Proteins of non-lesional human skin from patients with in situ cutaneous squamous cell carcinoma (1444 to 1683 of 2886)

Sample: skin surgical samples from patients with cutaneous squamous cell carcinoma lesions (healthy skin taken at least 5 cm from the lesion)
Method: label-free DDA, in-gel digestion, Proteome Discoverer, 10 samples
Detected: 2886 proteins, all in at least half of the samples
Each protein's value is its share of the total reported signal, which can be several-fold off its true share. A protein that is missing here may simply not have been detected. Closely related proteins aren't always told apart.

CEACAM6 – Cell adhesion molecule CEACAM6 [P40199]  26 ppm
GSTM2 – Glutathione S-transferase [F6XZQ7]  26 ppm
HSDL2 – Hydroxysteroid dehydrogenase-like protein 2 [Q6YN16]  26 ppm
IST1 – IST1 homolog [H3BMU1]  26 ppm
RBBP4 – Histone-binding protein RBBP4 [Q09028]  26 ppm
CBX3 – Chromobox protein homolog 3 [Q13185]  26 ppm
RAB5B – Ras-related protein Rab-5B [P61020]  26 ppm
GTF2I – General transcription factor II-I [P78347]  26 ppm
AWAT2 – Acyl-CoA wax alcohol acyltransferase 2 [Q6E213]  26 ppm, seen in 7 of 10
BPNT1 – 3'(2'),5'-bisphosphate nucleotidase 1 [O95861]  26 ppm
SLC25A13 – Electrogenic aspartate/glutamate antiporter SLC25A13, mitochondrial [Q9UJS0]  26 ppm
NPC2 – Epididymal secretory protein E1 [G3V3E8]  26 ppm
GPX4 – Glutathione peroxidase [K7ERP4]  26 ppm
EWSR1 – RNA-binding protein EWS [B0QYK0]  26 ppm
EPB42 – Protein 4.2 [P16452]  26 ppm, seen in 9 of 10
PDCD6 – HCG1985580, isoform CRA_c [A0A024QZ42]  26 ppm
SEPTIN10 – Septin-10 [Q9P0V9]  26 ppm
EPS8L2 – Epidermal growth factor receptor kinase substrate 8-like protein 2 [A0A3B3ISQ4]  26 ppm
YKT6 – Synaptobrevin homolog YKT6 [O15498]  26 ppm
CCDC168 – Leucine-rich repeat transmembrane protein CCDC168 [Q8NDH2]  26 ppm
SERPINB2 – Plasminogen activator inhibitor 2 [P05120]  26 ppm
NME3 – Nucleoside diphosphate kinase 3 [Q13232]  25 ppm
DSC2 – Desmocollin-2 [A0A3B3ISU0]  25 ppm
ABCE1 – ATP-binding cassette sub-family E member 1 [P61221]  25 ppm
EXOC2 – Exocyst complex component 2 [Q96KP1]  25 ppm
GBA – Glucosylceramidase [A0A0G2JLB3]  25 ppm
HNRNPUL1 – Heterogeneous nuclear ribonucleoprotein U-like protein 1 [M0R3F1]  25 ppm
GFPT1 – Glutamine--fructose-6-phosphate transaminase (isomerizing) [A0A6I8PTT9]  25 ppm
SERPINA12 – Serpin A12 [Q8IW75]  25 ppm
IPO7 – Importin-7 [O95373]  25 ppm
RAB25 – Ras-related protein Rab-25 [P57735]  25 ppm
RPS24 – 40S ribosomal protein S24 [A0A2R8Y849]  25 ppm
REXO2 – Oligoribonuclease, mitochondrial [H0YGR4]  25 ppm
RHOA – Transforming protein RhoA [P61586]  25 ppm
TAP1 – Antigen peptide transporter 1 [Q03518]  25 ppm
ARL3 – ADP-ribosylation factor-like protein 3 [P36405]  25 ppm
ABHD14A-ACY1 – N-acyl-L-amino-acid amidohydrolase [A0A1B0GW23]  25 ppm
ACADSB – Short/branched chain specific acyl-CoA dehydrogenase, mitochondrial [P45954]  24 ppm
ME2 – NAD-dependent malic enzyme, mitochondrial [P23368]  24 ppm
SLC39A11 – Zinc transporter ZIP11 [J3KRX2]  24 ppm
C11orf54 – Ester hydrolase C11orf54 [Q9H0W9]  24 ppm
LRBA – Lipopolysaccharide-responsive and beige-like anchor protein [A0A494C1L5]  24 ppm
FKBP5 – Peptidyl-prolyl cis-trans isomerase FKBP5 [Q13451]  24 ppm
SLC25A4 – ADP/ATP translocase 1 [P12235]  24 ppm
FAH – Fumarylacetoacetase [P16930]  24 ppm
RCN3 – Reticulocalbin-3 [Q96D15]  24 ppm
DERA – Deoxyribose-phosphate aldolase [Q9Y315]  24 ppm
AKR1C3 – Aldo-keto reductase family 1 member C3 [A0A0A0MSS8]  24 ppm
TM9SF3 – Transmembrane 9 superfamily member [Q5TB53]  24 ppm
ECHDC3 – Enoyl-CoA hydratase domain-containing protein 3, mitochondrial [Q96DC8]  24 ppm
TINAGL1 – Tubulointerstitial nephritis antigen-like [Q9GZM7]  24 ppm
ECPAS – Proteasome adapter and scaffold protein ECM29 [J3KN16]  24 ppm
CPM – Carboxypeptidase M [P14384]  24 ppm
GUSB – Beta-glucuronidase [P08236]  24 ppm
SPTAN1 – Spectrin alpha chain, non-erythrocytic 1 [Q13813]  24 ppm
CLTA – Clathrin light chain [F8WF69]  24 ppm
A0A286YEZ7 – acidPPc domain-containing protein  24 ppm
BASP1 – Brain acid soluble protein 1 [P80723]  24 ppm
PDLIM7 – PDZ and LIM domain protein 7 [Q9NR12]  24 ppm
RCN1 – Reticulocalbin-1 [Q15293]  24 ppm
SEC63 – Translocation protein SEC63 homolog [Q9UGP8]  24 ppm
MYL9 – Myosin regulatory light polypeptide 9 [P24844]  24 ppm
RDH14 – Retinol dehydrogenase 14 [Q9HBH5]  24 ppm
HEBP1 – Heme-binding protein 1 [Q9NRV9]  24 ppm
F11R – Junctional adhesion molecule A [Q9Y624]  24 ppm
C8B – Complement component C8 beta chain [P07358]  24 ppm
NDUFA5 – NADH dehydrogenase [ubiquinone] 1 alpha subcomplex subunit 5 [Q16718]  24 ppm
CRYL1 – Crystallin, lambda 1, isoform CRA_c [A0A2R8Y4K2]  24 ppm
NDUFS3 – NADH dehydrogenase [ubiquinone] iron-sulfur protein 3, mitochondrial [O75489]  24 ppm
CSDE1 – Cold shock domain-containing protein E1 [O75534]  24 ppm, seen in 9 of 10
FARSA – Phenylalanine--tRNA ligase alpha subunit [Q9Y285]  23 ppm
ENDOD1 – Endonuclease domain-containing 1 protein [O94919]  23 ppm
GPS1 – COP9 signalosome complex subunit 1 [Q13098]  23 ppm
TRAP1 – Heat shock protein 75 kDa, mitochondrial [Q12931]  23 ppm
DYNLL1 – Dynein light chain 1, cytoplasmic [P63167]  23 ppm
IL36G – Interleukin-36 gamma [Q9NZH8]  23 ppm
SPON1 – Spondin-1 [Q9HCB6]  23 ppm
LPP – Lipoma-preferred partner [Q93052]  23 ppm
CFI – Complement factor I [P05156]  23 ppm
FBLN5 – Fibulin-5 [G3V4U0]  23 ppm
DYNLRB2 – Dynein light chain roadblock-type 2 [Q8TF09]  23 ppm
TBCB – Tubulin-folding cofactor B [A0A494C0X0]  23 ppm
HMOX2 – Heme oxygenase 2 [P30519]  23 ppm
RAP2B – Ras-related protein Rap-2b [P61225]  23 ppm
ESYT2 – Extended synaptotagmin-2 [H7BXI1]  23 ppm
IGHV3-7 – Immunoglobulin heavy variable 3-7 [P01780]  23 ppm
CISD2 – CDGSH iron-sulfur domain-containing protein 2 [Q8N5K1]  23 ppm
COPS5 – COP9 signalosome complex subunit 5 [Q92905]  23 ppm
GLIPR2 – Golgi-associated plant pathogenesis-related protein 1 [Q9H4G4]  23 ppm
STK24 – Serine/threonine-protein kinase 24 [Q9Y6E0]  23 ppm
RAD50 – DNA repair protein RAD50 [Q92878]  23 ppm
IFIT3 – Interferon-induced protein with tetratricopeptide repeats 3 [O14879]  23 ppm
SERPINF2 – Alpha-2-antiplasmin [P08697]  23 ppm
EPS15 – Epidermal growth factor receptor substrate 15 [P42566]  23 ppm
HMGCR – 3-hydroxy-3-methylglutaryl-coenzyme A reductase [A0A7P0Z481]  23 ppm
HLA-DRB1 – HLA class II histocompatibility antigen, DRB1 beta chain [P01911]  23 ppm
PTGR1 – Prostaglandin reductase 1 [Q14914]  23 ppm
IGLV3-19 – Immunoglobulin lambda variable 3-19 [P01714]  23 ppm, seen in 9 of 10
FLOT1 – Flotillin-1 [O75955]  23 ppm
VASP – Vasodilator-stimulated phosphoprotein [P50552]  23 ppm
RPS27 – Small ribosomal subunit protein eS27 [P42677]  23 ppm
GNS – N-acetylglucosamine-6-sulfatase [P15586]  23 ppm
COLGALT1 – Procollagen galactosyltransferase 1 [Q8NBJ5]  23 ppm
SNX5 – Sorting nexin-5 [Q5QPE4]  23 ppm
CASP1 – Caspase-1 [P29466]  23 ppm
EIF4E – Eukaryotic translation initiation factor 4E [P06730]  23 ppm
ABHD5 – 1-acylglycerol-3-phosphate O-acyltransferase ABHD5 [Q8WTS1]  23 ppm
BCL2L13 – Bcl-2-like protein 13 [Q9BXK5]  23 ppm
NES – Nestin [P48681]  22 ppm
DHRS7 – Dehydrogenase/reductase SDR family member 7 [Q9Y394]  22 ppm
UBA6 – Ubiquitin-like modifier-activating enzyme 6 [A0AVT1]  22 ppm
KLK7 – Kallikrein-7 [P49862]  22 ppm
EIF2B1 – Translation initiation factor eIF2B subunit alpha [Q14232]  22 ppm
LRRC15 – Leucine-rich repeat-containing protein 15 [Q8TF66]  22 ppm, seen in 9 of 10
CCDC47 – PAT complex subunit CCDC47 [Q96A33]  22 ppm
MARCKS – Myristoylated alanine-rich C-kinase substrate [P29966]  22 ppm
RER1 – Protein RER1 [Q5T091]  22 ppm
PPP1R13L – RelA-associated inhibitor [Q8WUF5]  22 ppm
STEAP4 – Metalloreductase STEAP4 [Q687X5]  22 ppm
TMED2 – Transmembrane emp24 domain-containing protein 2 [Q15363]  22 ppm
IL18 – Interleukin-18 [Q14116]  22 ppm
CACYBP – Calcyclin-binding protein [Q9HB71]  22 ppm
SUN1 – SUN domain-containing protein 1 [H0Y742]  22 ppm
SNRNP70 – U1 small nuclear ribonucleoprotein 70 kDa [P08621]  22 ppm
PTGIS – Prostacyclin synthase [Q16647]  22 ppm
HLA-A – HLA class I histocompatibility antigen, A alpha chain [P04439]  22 ppm
MPC2 – Mitochondrial pyruvate carrier [Q5R3B4]  21 ppm
SDR9C7 – Short-chain dehydrogenase/reductase family 9C member 7 [Q8NEX9]  21 ppm
IGKV2D-28 – Immunoglobulin kappa variable 2D-28 [A0A5H1ZRS2]  21 ppm
CCN5 – CCN family member 5 [O76076]  21 ppm
PROS1 – Vitamin K-dependent protein S [P07225]  21 ppm
SWAP70 – Switch-associated protein 70 [Q9UH65]  21 ppm
GMPPB – Mannose-1-phosphate guanylyltransferase catalytic subunit beta [Q9Y5P6]  21 ppm
GLUL – Glutamine synthetase [P15104]  21 ppm
SART3 – Spliceosome associated factor 3, U4/U6 recycling protein [Q15020]  21 ppm
SOAT1 – Sterol O-acyltransferase 1 [P35610]  21 ppm, seen in 8 of 10
GIMAP4 – GTPase IMAP family member 4 [Q9NUV9]  21 ppm
CD209 – CD209 antigen [Q9NNX6]  21 ppm
NUDT21 – Cleavage and polyadenylation specificity factor subunit 5 [O43809]  21 ppm
SERBP1 – SERPINE1 mRNA-binding protein 1 [Q8NC51]  21 ppm
DBN1 – Drebrin [Q16643]  21 ppm
NAA15 – N-alpha-acetyltransferase 15, NatA auxiliary subunit [Q9BXJ9]  21 ppm
LNPEP – Leucyl-cystinyl aminopeptidase [Q9UIQ6]  21 ppm
CST3 – Cystatin-C [P01034]  21 ppm
PADI2 – Protein-arginine deiminase type-2 [Q9Y2J8]  21 ppm
DUSP3 – Dual specificity protein phosphatase 3 [P51452]  21 ppm
AK4 – Adenylate kinase 4, mitochondrial [P27144]  21 ppm
HACD3 – Very-long-chain (3R)-3-hydroxyacyl-CoA dehydratase 3 [Q9P035]  21 ppm
GSTT1 – Glutathione S-transferase theta-1 [P30711]  21 ppm, seen in 9 of 10
TES – Testin [Q9UGI8]  21 ppm
GOLGA2 – Golgin subfamily A member 2 [A0A6Q8KRG2]  20 ppm
TMOD3 – Tropomodulin-3 [Q9NYL9]  20 ppm
KRT74 – Keratin, type II cytoskeletal 74 [F8W1S1]  20 ppm
MSMO1 – Methylsterol monooxygenase 1 [Q15800]  20 ppm
VAPB – Vesicle-associated membrane protein-associated protein B/C [O95292]  20 ppm
MBOAT7 – Membrane-bound acylglycerophosphatidylinositol O-acyltransferase MBOAT7 [Q96N66]  20 ppm
SCEL – Sciellin [O95171]  20 ppm, seen in 9 of 10
ITGB2 – Integrin beta [A0A494C0X7]  20 ppm
RBM39 – RNA-binding protein 39 [G3XAC6]  20 ppm
COPE – Coatomer subunit epsilon [O14579]  20 ppm
SRPX – Sushi repeat-containing protein SRPX [P78539]  20 ppm
RAB21 – Ras-related protein Rab-21 [Q9UL25]  20 ppm
EFHD2 – EF-hand domain-containing protein D2 [Q96C19]  20 ppm
MANF – Mesencephalic astrocyte-derived neurotrophic factor [P55145]  20 ppm
PLTP – Phospholipid transfer protein [P55058]  20 ppm
CDH13 – Cadherin-13 [P55290]  20 ppm
CDK5RAP3 – CDK5 regulatory subunit-associated protein 3 [J3QRM1]  20 ppm
GLS – Glutaminase kidney isoform, mitochondrial [O94925]  20 ppm
U2AF1 – Splicing factor U2AF 35 kDa subunit [Q01081]  20 ppm
NDUFB3 – NADH dehydrogenase [ubiquinone] 1 beta subcomplex subunit 3 [O43676]  20 ppm, seen in 9 of 10
DHRS1 – Dehydrogenase/reductase SDR family member 1 [Q96LJ7]  20 ppm
ATP6V1D – V-type proton ATPase subunit D [G3V559]  20 ppm
CTBP1 – C-terminal-binding protein 1 [H0Y8W7]  20 ppm
NAGA – Alpha-N-acetylgalactosaminidase [P17050]  20 ppm
CPVL – Probable serine carboxypeptidase CPVL [H7C0X5]  20 ppm
TM7SF2 – Delta(14)-sterol reductase TM7SF2 [O76062]  20 ppm
THBS2 – Thrombospondin-2 [P35442]  20 ppm
FAM98B – Protein FAM98B [Q52LJ0]  20 ppm
SAE1 – SUMO-activating enzyme subunit 1 [Q9UBE0]  20 ppm
SRP68 – Signal recognition particle subunit SRP68 [Q9UHB9]  20 ppm
TOP2B – DNA topoisomerase 2-beta [Q02880]  20 ppm
CNBP – CCHC-type zinc finger nucleic acid binding protein [P62633]  20 ppm
FKBP3 – Peptidyl-prolyl cis-trans isomerase FKBP3 [Q00688]  20 ppm
YBX3 – Y-box-binding protein 3 [P16989]  19 ppm
PDS5A – Sister chromatid cohesion protein PDS5 homolog A [Q29RF7]  19 ppm
DYNLL2 – Dynein light chain 2, cytoplasmic [Q96FJ2]  19 ppm
SDC1 – Syndecan-1 [P18827]  19 ppm
PLCD1 – 1-phosphatidylinositol 4,5-bisphosphate phosphodiesterase delta-1 [P51178]  19 ppm
NAP1L4 – Nucleosome assembly protein 1-like 4 [Q99733]  19 ppm
LY6D – Lymphocyte antigen 6D [Q14210]  19 ppm
NSDHL – Sterol-4-alpha-carboxylate 3-dehydrogenase, decarboxylating [Q15738]  19 ppm
ADSS2 – Adenylosuccinate synthetase isozyme 2 [P30520]  19 ppm
CZIB – CXXC motif containing zinc binding protein [Q9NWV4]  19 ppm
FIS1 – Mitochondrial fission 1 protein [Q9Y3D6]  19 ppm
ANXA8L1 – Annexin A8-like protein 1 [Q5VT79]  19 ppm
SGSH – N-sulphoglucosamine sulphohydrolase [P51688]  19 ppm
C8G – Complement component C8 gamma chain [P07360]  19 ppm
LAMA5 – Laminin subunit alpha-5 [O15230]  19 ppm
HMCN1 – Hemicentin-1 [Q96RW7]  19 ppm
IGKV3D-20 – Immunoglobulin kappa variable 3D-20 [A0A0C4DH25]  19 ppm
PGLYRP2 – N-acetylmuramoyl-L-alanine amidase [Q96PD5]  19 ppm
STXBP3 – Syntaxin-binding protein 3 [O00186]  19 ppm
RAB8A – Ras-related protein Rab-8A [P61006]  19 ppm
NDUFS5 – NADH dehydrogenase [ubiquinone] iron-sulfur protein 5 [O43920]  19 ppm
SLC44A2 – Choline transporter-like protein 2 [Q8IWA5]  19 ppm
SORBS1 – Sorbin and SH3 domain-containing protein 1 [Q9BX66]  19 ppm
MVK – Mevalonate kinase [F5H8H2]  19 ppm
CFHR1 – Complement factor H-related protein 1 [Q03591]  19 ppm, seen in 8 of 10
HAGH – Hydroxyacylglutathione hydrolase, mitochondrial [Q16775]  19 ppm
GSTM5 – Glutathione S-transferase [A0A3B3IRM5]  19 ppm
HPGD – 15-hydroxyprostaglandin dehydrogenase [NAD(+)] [P15428]  19 ppm
KRT13 – Keratin, type I cytoskeletal 13 [P13646]  19 ppm, seen in 9 of 10
ABCB6 – ATP-binding cassette sub-family B member 6 [Q9NP58]  19 ppm
GLRX3 – Glutaredoxin-3 [O76003]  19 ppm
NUP155 – Nuclear pore complex protein Nup155 [O75694]  19 ppm
PABPC4 – Polyadenylate-binding protein 4 [Q13310]  18 ppm
ACOT13 – Acyl-coenzyme A thioesterase 13 [Q9NPJ3]  18 ppm
RPA2 – Replication protein A 32 kDa subunit [Q5TEJ7]  18 ppm
EPHX2 – Bifunctional epoxide hydrolase 2 [E5RFU2]  18 ppm
PTGS1 – Prostaglandin G/H synthase 1 [P23219]  18 ppm
SUB1 – Activated RNA polymerase II transcriptional coactivator p15 [P53999]  18 ppm
SPAG9 – C-Jun-amino-terminal kinase-interacting protein 4 [O60271]  18 ppm
SMARCA5 – SWI/SNF-related matrix-associated actin-dependent regulator of chromatin subfamily A member 5 [O60264]  18 ppm
EIF1 – Eukaryotic translation initiation factor 1 [P41567]  18 ppm
MRGPRF – Mas-related G-protein coupled receptor member F [Q96AM1]  18 ppm
PTX3 – Pentraxin-related protein PTX3 [P26022]  18 ppm
MYO6 – Unconventional myosin-6 [A0A0A0MRM8]  18 ppm
BAG6 – BCL2-associated athanogene 6 [A0A024RCR6]  18 ppm
PON1 – Serum paraoxonase/arylesterase 1 [P27169]  18 ppm
CAPNS2 – Calpain small subunit 2 [Q96L46]  18 ppm
ACOX2 – Peroxisomal acyl-coenzyme A oxidase 2 [Q99424]  18 ppm, seen in 9 of 10
DRG1 – Developmentally-regulated GTP-binding protein 1 [Q9Y295]  18 ppm
ZMPSTE24 – CAAX prenyl protease 1 homolog [O75844]  18 ppm
CPSF6 – Cleavage and polyadenylation specificity factor subunit 6 [F8WJN3]  18 ppm
ACBD3 – Golgi resident protein GCP60 [Q9H3P7]  18 ppm
CAMK2D – Calcium/calmodulin-dependent protein kinase type II subunit delta [Q13557]  18 ppm
ADH7 – All-trans-retinol dehydrogenase [NAD(+)] ADH7 [P40394]  18 ppm
LGALSL – Galectin-related protein [Q3ZCW2]  18 ppm
RAC2 – Ras-related C3 botulinum toxin substrate 2 [P15153]  18 ppm
SERPINA6 – Corticosteroid-binding globulin [P08185]  18 ppm